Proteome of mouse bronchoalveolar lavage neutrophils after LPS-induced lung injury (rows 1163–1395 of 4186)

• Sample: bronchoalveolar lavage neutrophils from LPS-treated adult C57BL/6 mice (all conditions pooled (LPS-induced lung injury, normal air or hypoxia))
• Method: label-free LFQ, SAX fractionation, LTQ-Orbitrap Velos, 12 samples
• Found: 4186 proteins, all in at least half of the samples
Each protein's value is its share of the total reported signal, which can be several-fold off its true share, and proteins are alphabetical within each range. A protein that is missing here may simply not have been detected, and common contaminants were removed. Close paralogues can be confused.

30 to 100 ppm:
{"Gene name": "Acadvl", "Description": "Very long-chain specific acyl-CoA dehydrogenase, mitochondrial"}
{"Gene name": "Acat1", "Description": "Acetyl-CoA acetyltransferase, mitochondrial"}
{"Gene name": "Adam10", "Description": "Disintegrin and metalloproteinase domain-containing protein 10"}
{"Gene name": "Ago2", "Description": "Protein argonaute-2"}
{"Gene name": "Aldh4a1", "Description": "Delta-1-pyrroline-5-carboxylate dehydrogenase, mitochondrial"}
{"Gene name": "Ano10", "Description": "Anoctamin-10"}
{"Gene name": "Appl1", "Description": "DCC-interacting protein 13-alpha"}
{"Gene name": "Arap3", "Description": "Arf-GAP with Rho-GAP domain, ANK repeat and PH domain-containing protein 3"}
{"Gene name": "Arhgef2", "Description": "Rho guanine nucleotide exchange factor 2"}
{"Gene name": "Arl8b", "Description": "ADP-ribosylation factor-like protein 8B"}
{"Gene name": "Arsb", "Description": "Arylsulfatase B"}
{"Gene name": "Asah1", "Description": "Acid ceramidase"}
{"Gene name": "Asap1", "Description": "Arf-GAP with SH3 domain, ANK repeat and PH domain-containing protein 1"}
{"Gene name": "Asl", "Description": "Argininosuccinate lyase"}
{"Gene name": "Atp6v0a1", "Description": "V-type proton ATPase 116 kDa subunit a 1"}
{"Gene name": "Atp8a1", "Description": "Phospholipid-transporting ATPase IA"}
{"Gene name": "Atxn10", "Description": "Ataxin-10"}
{"Gene name": "B4galnt1", "Description": "Beta-1,4 N-acetylgalactosaminyltransferase 1"}
{"Gene name": "Bax", "Description": "Apoptosis regulator BAX"}
{"Gene name": "Cacybp", "Description": "Calcyclin-binding protein"}
{"Gene name": "Camk2g", "Description": "Calcium/calmodulin-dependent protein kinase type II subunit gamma"}
{"Gene name": "Casp1", "Description": "Caspase-1"}
{"Gene name": "Cbfb", "Description": "Core-binding factor subunit beta"}
{"Gene name": "Ccar2", "Description": "Cell cycle and apoptosis regulator protein 2"}
{"Gene name": "Ccdc47", "Description": "PAT complex subunit CCDC47"}
{"Gene name": "Cd300lf", "Description": "CMRF35-like molecule 1"}
{"Gene name": "Cd9", "Description": "CD9 antigen"}
{"Gene name": "Cdc5l", "Description": "Cell division cycle 5-like protein"}
{"Gene name": "Chmp4b", "Description": "Charged multivesicular body protein 4b"}
{"Gene name": "Chp1", "Description": "Calcineurin B homologous protein 1"}
{"Gene name": "Cmas", "Description": "N-acylneuraminate cytidylyltransferase"}
{"Gene name": "Cops2", "Description": "COP9 signalosome complex subunit 2"}
{"Gene name": "Cops3", "Description": "COP9 signalosome complex subunit 3"}
{"Gene name": "Cpt1a", "Description": "Carnitine O-palmitoyltransferase 1, liver isoform"}
{"Gene name": "Crkl", "Description": "Crk-like protein"}
{"Gene name": "Cul1", "Description": "Cullin-1"}
{"Gene name": "Cybc1", "Description": "Cytochrome b-245 chaperone 1"}
{"Gene name": "Ddx39a", "Description": "ATP-dependent RNA helicase DDX39A"}
{"Gene name": "Ddx42", "Description": "ATP-dependent RNA helicase DDX42"}
{"Gene name": "Ddx46", "Description": "Probable ATP-dependent RNA helicase DDX46"}
{"Gene name": "Dkc1", "Description": "H/ACA ribonucleoprotein complex subunit DKC1"}
{"Gene name": "Dlst", "Description": "Dihydrolipoyllysine-residue succinyltransferase component of 2-oxoglutarate dehydrogenase complex, mitochondrial"}
{"Gene name": "Dnajb11", "Description": "DnaJ homolog subfamily B member 11"}
{"Gene name": "Dnpep", "Description": "Aspartyl aminopeptidase"}
{"Gene name": "Dock10", "Description": "Dedicator of cytokinesis protein 10"}
{"Gene name": "E9Q4S2", "Description": ""}
{"Gene name": "Edc4", "Description": "Enhancer of mRNA-decapping protein 4"}
{"Gene name": "Eif1", "Description": "Eukaryotic translation initiation factor 1"}
{"Gene name": "Eif1ax", "Description": "Eukaryotic translation initiation factor 1A, X-chromosomal"}
{"Gene name": "Eif2a", "Description": "Eukaryotic translation initiation factor 2A"}
{"Gene name": "Eif3f", "Description": "Eukaryotic translation initiation factor 3 subunit F"}
{"Gene name": "Eif3k", "Description": "Eukaryotic translation initiation factor 3 subunit K"}
{"Gene name": "Eif4g1", "Description": "Eukaryotic translation initiation factor 4 gamma 1"}
{"Gene name": "Eif4g2", "Description": "Eukaryotic translation initiation factor 4 gamma 2"}
{"Gene name": "Eps15", "Description": "Epidermal growth factor receptor substrate 15"}
{"Gene name": "Eps15l1", "Description": "Epidermal growth factor receptor substrate 15-like 1"}
{"Gene name": "Epx", "Description": "Eosinophil peroxidase"}
{"Gene name": "Erlin2", "Description": "Erlin-2"}
{"Gene name": "Exoc4", "Description": "Exocyst complex component 4"}
{"Gene name": "Fam107b", "Description": "Protein FAM107B"}
{"Gene name": "Farsa", "Description": "Phenylalanine--tRNA ligase alpha subunit"}
{"Gene name": "Fcho2", "Description": "F-BAR domain only protein 2"}
{"Gene name": "Fhl3", "Description": "Four and a half LIM domains protein 3"}
{"Gene name": "Fkbp3", "Description": "Peptidyl-prolyl cis-trans isomerase FKBP3"}
{"Gene name": "Fmnl2", "Description": "Formin-like protein 2"}
{"Gene name": "Fpr1", "Description": "fMet-Leu-Phe receptor"}
{"Gene name": "Gak", "Description": "Cyclin-G-associated kinase"}
{"Gene name": "Galm", "Description": "Galactose mutarotase"}
{"Gene name": "Gapvd1", "Description": "GTPase-activating protein and VPS9 domain-containing protein 1"}
{"Gene name": "Gca", "Description": "Grancalcin"}
{"Gene name": "Gclm", "Description": "Glutamate--cysteine ligase regulatory subunit"}
{"Gene name": "Gk", "Description": "Glycerol kinase"}
{"Gene name": "Glg1", "Description": "Golgi apparatus protein 1"}
{"Gene name": "Glrx", "Description": "Glutaredoxin-1"}
{"Gene name": "Gmppb", "Description": "Mannose-1-phosphate guanylyltransferase catalytic subunit beta"}
{"Gene name": "Gmps", "Description": "GMP synthase [glutamine-hydrolyzing]"}
{"Gene name": "Gnaq", "Description": "Guanine nucleotide-binding protein G(q) subunit alpha"}
{"Gene name": "Gnas", "Description": "Guanine nucleotide-binding protein G(s) subunit alpha isoforms XLas"}
{"Gene name": "Gnpda1", "Description": "Glucosamine-6-phosphate deaminase 1"}
{"Gene name": "Golga3", "Description": "Golgin subfamily A member 3"}
{"Gene name": "Gpc1", "Description": "Glypican-1"}
{"Gene name": "Gpr84", "Description": "G-protein coupled receptor 84"}
{"Gene name": "Gps1", "Description": "COP9 signalosome complex subunit 1"}
{"Gene name": "Gripap1", "Description": "GRIP1-associated protein 1"}
{"Gene name": "Grk6", "Description": "G protein-coupled receptor kinase 6"}
{"Gene name": "H2-K1", "Description": "H-2 class I histocompatibility antigen, K-B alpha chain"}
{"Gene name": "Hacd2", "Description": "Very-long-chain (3R)-3-hydroxyacyl-CoA dehydratase 2"}
{"Gene name": "Hadhb", "Description": "Trifunctional enzyme subunit beta, mitochondrial"}
{"Gene name": "Hagh", "Description": "Hydroxyacylglutathione hydrolase, mitochondrial"}
{"Gene name": "Hcfc1", "Description": "Host cell factor 1"}
{"Gene name": "Hibch", "Description": "3-hydroxyisobutyryl-CoA hydrolase, mitochondrial"}
{"Gene name": "Hm13", "Description": "Signal peptide peptidase"}
{"Gene name": "Hmga1", "Description": "High mobility group protein HMG-I/HMG-Y"}
{"Gene name": "Hnrnph1", "Description": "Heterogeneous nuclear ribonucleoprotein H"}
{"Gene name": "Hspa4l", "Description": "Heat shock 70 kDa protein 4L"}
{"Gene name": "Ifit1", "Description": "Antiviral innate immune response effector IFIT1"}
{"Gene name": "Igtp", "Description": "Immunity-related GTPase family M protein 3"}
{"Gene name": "Ilf2", "Description": "Interleukin enhancer-binding factor 2"}
{"Gene name": "Impdh2", "Description": "Inosine-5'-monophosphate dehydrogenase 2"}
{"Gene name": "Inpp4a", "Description": "Inositol polyphosphate-4-phosphatase type I A"}
{"Gene name": "Ipo7", "Description": "Importin-7"}
{"Gene name": "Isg15", "Description": "Ubiquitin-like protein ISG15"}
{"Gene name": "Ist1", "Description": "IST1 homolog"}
{"Gene name": "Itpr2", "Description": "Inositol 1,4,5-trisphosphate-gated calcium channel ITPR2"}
{"Gene name": "Itprip", "Description": "Inositol 1,4,5-trisphosphate receptor-interacting protein"}
{"Gene name": "Kif13b", "Description": "Kinesin-like protein"}
{"Gene name": "Kpna4", "Description": "Importin subunit alpha-3"}
{"Gene name": "Lbp", "Description": "Lipopolysaccharide-binding protein"}
{"Gene name": "Lrch4", "Description": "Leucine-rich repeat and calponin homology domain-containing protein 4"}
{"Gene name": "Lrrc59", "Description": "Leucine-rich repeat-containing protein 59"}
{"Gene name": "Ltb4r", "Description": "Leukotriene B4 receptor 1"}
{"Gene name": "M6pr", "Description": "Cation-dependent mannose-6-phosphate receptor"}
{"Gene name": "Man2a1", "Description": "Alpha-mannosidase 2"}
{"Gene name": "Manf", "Description": "Mesencephalic astrocyte-derived neurotrophic factor"}
{"Gene name": "Marcksl1", "Description": "MARCKS-related protein"}
{"Gene name": "Mbd2", "Description": "Methyl-CpG-binding domain protein 2"}
{"Gene name": "Mob4", "Description": "MOB-like protein phocein"}
{"Gene name": "Mogs", "Description": "Mannosyl-oligosaccharide glucosidase"}
{"Gene name": "Mpp1", "Description": "55 kDa erythrocyte membrane protein"}
{"Gene name": "Mtco2", "Description": "Cytochrome c oxidase subunit 2"}
{"Gene name": "Myg1", "Description": "MYG1 exonuclease"}
{"Gene name": "Naip2", "Description": "Baculoviral IAP repeat-containing protein 1b"}
{"Gene name": "Napg", "Description": "Gamma-soluble NSF attachment protein"}
{"Gene name": "Napsa", "Description": "Napsin-A"}
{"Gene name": "Naxd", "Description": "ATP-dependent (S)-NAD(P)H-hydrate dehydratase"}
{"Gene name": "Ncbp1", "Description": "Nuclear cap-binding protein subunit 1"}
{"Gene name": "Nek9", "Description": "Serine/threonine-protein kinase Nek9"}
{"Gene name": "Nfkb2", "Description": "Nuclear factor NF-kappa-B p100 subunit"}
{"Gene name": "Nmes1", "Description": "Normal mucosa of esophagus-specific gene 1 protein"}
{"Gene name": "Nrm", "Description": "Nurim"}
{"Gene name": "Nup54", "Description": "Nuclear pore complex protein Nup54"}
{"Gene name": "Olfm4", "Description": "Olfactomedin-4"}
{"Gene name": "Oxr1", "Description": "Oxidation resistance protein 1"}
{"Gene name": "Oxsr1", "Description": "Serine/threonine-protein kinase OSR1"}
{"Gene name": "Paics", "Description": "Bifunctional phosphoribosylaminoimidazole carboxylase/phosphoribosylaminoimidazole succinocarboxamide synthetase"}
{"Gene name": "Pcyt1a", "Description": "Choline-phosphate cytidylyltransferase A"}
{"Gene name": "Pdap1", "Description": "28 kDa heat- and acid-stable phosphoprotein"}
{"Gene name": "Pgrmc2", "Description": "Membrane-associated progesterone receptor component 2"}
{"Gene name": "Phospho1", "Description": "Phosphoethanolamine/phosphocholine phosphatase"}
{"Gene name": "Pik3r1", "Description": "Phosphatidylinositol 3-kinase regulatory subunit alpha"}
{"Gene name": "Pitpnb", "Description": "Phosphatidylinositol transfer protein beta isoform"}
{"Gene name": "Pkn1", "Description": "Serine/threonine-protein kinase N1"}
{"Gene name": "Plin2", "Description": "Perilipin-2"}
{"Gene name": "Pnn", "Description": "Pinin"}
{"Gene name": "Polr2b", "Description": "DNA-directed RNA polymerase II subunit RPB2"}
{"Gene name": "Ppm1a", "Description": "Protein phosphatase 1A"}
{"Gene name": "Ppp5c", "Description": "Serine/threonine-protein phosphatase 5"}
{"Gene name": "Preb", "Description": "Guanine nucleotide-exchange factor SEC12"}
{"Gene name": "Prkacb", "Description": "cAMP-dependent protein kinase catalytic subunit beta"}
{"Gene name": "Prkar1a", "Description": "cAMP-dependent protein kinase type I-alpha regulatory subunit"}
{"Gene name": "Prps1", "Description": "Ribose-phosphate pyrophosphokinase 1"}
{"Gene name": "Prune1", "Description": "Exopolyphosphatase PRUNE1"}
{"Gene name": "Psmb5", "Description": "Proteasome subunit beta type-5"}
{"Gene name": "Psmd14", "Description": "26S proteasome non-ATPase regulatory subunit 14"}
{"Gene name": "Ptpn12", "Description": "Tyrosine-protein phosphatase non-receptor type 12"}
{"Gene name": "Ptprj", "Description": "Receptor-type tyrosine-protein phosphatase eta"}
{"Gene name": "Purb", "Description": "Transcriptional regulator protein Pur-beta"}
{"Gene name": "Pygb", "Description": "Glycogen phosphorylase, brain form"}
{"Gene name": "Rab10", "Description": "Ras-related protein Rab-10"}
{"Gene name": "Rab11fip1", "Description": "Rab11 family-interacting protein 1"}
{"Gene name": "Rab18", "Description": "Ras-related protein Rab-18"}
{"Gene name": "Rab3gap1", "Description": "Rab3 GTPase-activating protein catalytic subunit"}
{"Gene name": "Rbbp7", "Description": "Histone-binding protein RBBP7"}
{"Gene name": "Rbm22", "Description": "Pre-mRNA-splicing factor RBM22"}
{"Gene name": "Rela", "Description": "Transcription factor p65"}
{"Gene name": "Rnasel", "Description": "2-5A-dependent ribonuclease"}
{"Gene name": "Rp2", "Description": "Protein XRP2"}
{"Gene name": "Rpl11", "Description": "Large ribosomal subunit protein uL5"}
{"Gene name": "Rpl18a", "Description": "Large ribosomal subunit protein eL20"}
{"Gene name": "Rpl21", "Description": "Large ribosomal subunit protein eL21"}
{"Gene name": "Rpl26", "Description": "Large ribosomal subunit protein uL24"}
{"Gene name": "Rpl31", "Description": "Large ribosomal subunit protein eL31"}
{"Gene name": "Rpl35", "Description": "Large ribosomal subunit protein uL29"}
{"Gene name": "Rps11", "Description": "Small ribosomal subunit protein uS17"}
{"Gene name": "Rps15a", "Description": "Small ribosomal subunit protein uS8"}
{"Gene name": "Rps26", "Description": "Small ribosomal subunit protein eS26"}
{"Gene name": "Rps27l", "Description": "Small ribosomal subunit protein eS27-like"}
{"Gene name": "Rps6ka2", "Description": "Ribosomal protein S6 kinase alpha-2"}
{"Gene name": "Sacm1l", "Description": "Phosphatidylinositol-3-phosphatase SAC1"}
{"Gene name": "Sar1a", "Description": "Small COPII coat GTPase SAR1A"}
{"Gene name": "Sar1b", "Description": "Small COPII coat GTPase SAR1B"}
{"Gene name": "Sart3", "Description": "Spliceosome associated factor 3, U4/U6 recycling protein"}
{"Gene name": "Sec13", "Description": "Protein SEC13 homolog"}
{"Gene name": "Sec23a", "Description": "Protein transport protein Sec23A"}
{"Gene name": "Sec23b", "Description": "Protein transport protein Sec23B"}
{"Gene name": "Serpina3n", "Description": "Serine protease inhibitor A3N"}
{"Gene name": "Sf3a2", "Description": "Splicing factor 3A subunit 2"}
{"Gene name": "Sf3a3", "Description": "Splicing factor 3A subunit 3"}
{"Gene name": "Sfxn1", "Description": "Sideroflexin-1"}
{"Gene name": "Smarca4", "Description": "SWI/SNF-related matrix-associated actin-dependent regulator of chromatin subfamily A member 4"}
{"Gene name": "Smarce1", "Description": "SWI/SNF-related matrix-associated actin-dependent regulator of chromatin subfamily E member 1"}
{"Gene name": "Snrnp40", "Description": "U5 small nuclear ribonucleoprotein 40 kDa protein"}
{"Gene name": "Snx18", "Description": "Sorting nexin-18"}
{"Gene name": "Snx6", "Description": "Sorting nexin-6"}
{"Gene name": "Sp100", "Description": "Nuclear autoantigen Sp-100"}
{"Gene name": "Srp68", "Description": "Signal recognition particle subunit SRP68"}
{"Gene name": "Ssr1", "Description": "Translocon-associated protein subunit alpha"}
{"Gene name": "Ssrp1", "Description": "FACT complex subunit SSRP1"}
{"Gene name": "Stat6", "Description": "Signal transducer and transcription activator 6"}
{"Gene name": "Stk24", "Description": "Serine/threonine-protein kinase 24"}
{"Gene name": "Stk38", "Description": "Serine/threonine-protein kinase 38"}
{"Gene name": "Stt3b", "Description": "Dolichyl-diphosphooligosaccharide--protein glycosyltransferase subunit STT3B"}
{"Gene name": "Sucla2", "Description": "Succinate--CoA ligase [ADP-forming] subunit beta, mitochondrial"}
{"Gene name": "Sumo2", "Description": "Small ubiquitin-related modifier 2"}
{"Gene name": "Supt16h", "Description": "FACT complex subunit SPT16"}
{"Gene name": "Synj1", "Description": "Synaptojanin-1"}
{"Gene name": "Tagln2", "Description": "Transgelin-2"}
{"Gene name": "Tap1", "Description": "Antigen peptide transporter 1"}
{"Gene name": "Tars1", "Description": "Threonine--tRNA ligase 1, cytoplasmic"}
{"Gene name": "Tbcb", "Description": "Tubulin-folding cofactor B"}
{"Gene name": "Tcea1", "Description": "Transcription elongation factor A protein 1"}
{"Gene name": "Tiprl", "Description": "TIP41-like protein"}
{"Gene name": "Tmem33", "Description": "Transmembrane protein 33"}
{"Gene name": "Tmem63a", "Description": "Mechanosensitive cation channel TMEM63A"}
{"Gene name": "Tmod3", "Description": "Tropomodulin-3"}
{"Gene name": "Tmx1", "Description": "Thioredoxin-related transmembrane protein 1"}
{"Gene name": "Tnfaip2", "Description": "Tumor necrosis factor alpha-induced protein 2"}
{"Gene name": "Tnfaip8l2", "Description": "Tumor necrosis factor alpha-induced protein 8-like protein 2"}
{"Gene name": "Tomm34", "Description": "Mitochondrial import receptor subunit TOM34"}
{"Gene name": "Tra2b", "Description": "Transformer-2 protein homolog beta"}
{"Gene name": "Triobp", "Description": "TRIO and F-actin-binding protein"}
{"Gene name": "Twf1", "Description": "Twinfilin-1"}
{"Gene name": "Uba6", "Description": "Ubiquitin-like modifier-activating enzyme 6"}
{"Gene name": "Ube2d2/Ube2d3", "Description": "Ubiquitin-conjugating enzyme E2 D2"}
{"Gene name": "Ube2m", "Description": "NEDD8-conjugating enzyme Ubc12"}
{"Gene name": "Usp4", "Description": "Ubiquitin carboxyl-terminal hydrolase 4"}
{"Gene name": "Vac14", "Description": "Protein VAC14 homolog"}
{"Gene name": "Vav3", "Description": "Guanine nucleotide exchange factor VAV3"}
{"Gene name": "Vps26a", "Description": "Vacuolar protein sorting-associated protein 26A"}
{"Gene name": "Vps36", "Description": "Vacuolar protein-sorting-associated protein 36"}
{"Gene name": "Vwa5a", "Description": "von Willebrand factor A domain-containing protein 5A"}
{"Gene name": "Wdfy4", "Description": "WD repeat- and FYVE domain-containing protein 4"}
{"Gene name": "Yars1", "Description": "Tyrosine--tRNA ligase, cytoplasmic"}